Ahr, Aryl hydrocarbon receptor, Mus musculus [P30561]

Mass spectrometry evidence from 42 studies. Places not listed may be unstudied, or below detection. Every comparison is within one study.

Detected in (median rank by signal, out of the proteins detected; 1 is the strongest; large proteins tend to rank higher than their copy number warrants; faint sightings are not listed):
- Hepa 1-6 cells [no. 2800 of 6100 (2 studies, 1200 to 4300)]
- B16-F10 cells [no. 3300 of 7400 (1 study)]
- tenocytes [no. 3000 of 6200 (1 study)]
- mast cells [no. 3300 of 6600 (1 study)]
- LM3 cells [no. 3100 of 5800 (1 study)]
- lung fibroblasts [no. 3600 of 7100 (1 study)]
- calvarial osteoblasts [no. 3100 of 4800 (1 study)]
- C2C12 cells [no. 4000 of 7200 (1 study)]
- embryonic fibroblasts [no. 3900 of 6800 (4 studies, 2000 to 4600)]
- lung [no. 4400 of 8400 (5 studies, 3300 to 5200)]
- podocytes [no. 4300 of 7400 (1 study)]
- MH22a cells [no. 4300 of 6300 (1 study)]
- hepatoma cells [no. 5100 of 8600 (1 study)]
- liver sinusoidal endothelial cells [no. 4500 of 6500 (1 study)]
- spinal cord macrophages [no. 5200 of 8400 (1 study)]
- liver [no. 5400 of 8600 (5 studies, 3800 to 5700)]
- brain [no. 7400 of 11000 (1 study)]

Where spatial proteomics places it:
- cytoplasm [liver]

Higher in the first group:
- primary B cells from mouse lymph nodes; activated vs naive: quantified only in Activated control (n=3)
- CD19+ B cells sorted from lymph nodes of adult C57BL/6 mice; LPS and IL-4 (24 h) vs naive: quantified only in LPS + IL-4 (n=3)
- B cells purified from lymph nodes of adult C57BL/6 mice; anti-CD40 (40 h) vs naive: quantified only in CD40 (n=3)
- B cells purified from lymph nodes of adult C57BL/6 mice; anti-CD40 + IL-4 (40 h) vs naive: quantified only in CD40 + IL-4 (n=3)
- B cells purified from lymph nodes of adult C57BL/6 mice; anti-IgM (40 h) vs naive: quantified only in IgM (n=3)
- B cells purified from lymph nodes of adult C57BL/6 mice; anti-IgM + anti-CD40 (40 h) vs naive: quantified only in IgM + CD40 (n=3); this study has 2 more such comparisons
- primary CD4+ T cells from mice transduced with an empty vector; CD3/CD28 activation for 24 h vs non-stimulated, empty vector: 12x (n=4)
- primary CD4+ T cells from mice transduced with an empty vector; CD3/CD28 activation for 48 h vs non-stimulated, empty vector: 9.5x (n=4)
- L3-5 dorsal root ganglia of 12-week-old male mice; spared nerve injury vs sham, 14 days after surgery: 1.5x (n=5)
- immortalized adult-derived mouse microglial (IMG) cells; LPS (24 h) vs untreated, in wild type cells: 1.9x (n=3)
- quiescent primary lung fibroblasts from mice, grown to confluence in culture; 32 °C vs 37 °C, both in 350 mOsm/l medium: 1.6x (n=2)
- cultured primary mouse mast cells; IL-4 vs untreated: 1.5x (n=4)
- mouse MH22a hepatoma cells; tirapazamine-resistant subline (kept in 5 µM tirapazamine) vs parental line: 2.4x (n=3)
- MutuDC dendritic cell line from mouse; CpG vs mock: 1.7x (n=3)
- pancreas of mice; cerulein-induced acute pancreatitis vs sham: 2.1x (n=6)
- sciatic nerve of 4-week-old male mice; spared nerve injury vs sham surgery, 14 days after: 1.6x (n=6)

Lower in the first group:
- splenic CD23+ B cells from mice, purified and stimulated in vitro; TLR9 ligand added vs none, in wild-type B cells stimulated with anti-IgM and anti-CD40: 2.6x (n=4)
- splenic CD23+ B cells from mice, purified and stimulated in vitro; TLR9 ligand added vs none, in Rock1 knockout B cells stimulated with anti-IgM and anti-CD40: 2.1x (n=4)
- cultured dorsal root ganglion explants of adult wild-type mice; oxaliplatin (50 uM, 48 h) vs vehicle: 2.5x (n=4)
- cultured dorsal root ganglion explants of adult wild-type mice; oxaliplatin (25 uM, 48 h) vs vehicle: 1.9x (n=4)
- mouse Hepa1-6 hepatoma cells; 6-AN/Cys@ZIF-8 (24 h) vs untreated: 2.6x (n=4)
- Lin-negative leukemia stem cells sorted from spleens of leukemic mice; Slc6a6 (TauT) knockout vs wild type: 1.7x (n=5)
- allograft tumors of mouse melanoma cells grown in C57BL/6 mice; Ndufs4 knockout vs non-targeting control: 3.4x (n=4)

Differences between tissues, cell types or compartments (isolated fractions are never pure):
- Mus musculus nuclear extract; lung vs liver, ZT7: 1.8x higher (n=3)
- Mus musculus nuclear extract; lung vs liver, ZT10: 2.5x higher (n=3)

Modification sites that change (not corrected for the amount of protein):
- S516 phosphorylation (P30561): ULK1/ULK2 double knockout mouse embryonic fibroblasts; human ULK1 re-expression vs vector control, both starved in HBSS: 3.7x higher (n=5)
- T439 phosphorylation (P30561): ULK1/ULK2 double knockout mouse embryonic fibroblasts; HBSS starvation (1 h) vs fed DMEM, in ULK1-re-expressing cells: 2.5x lower (n=5)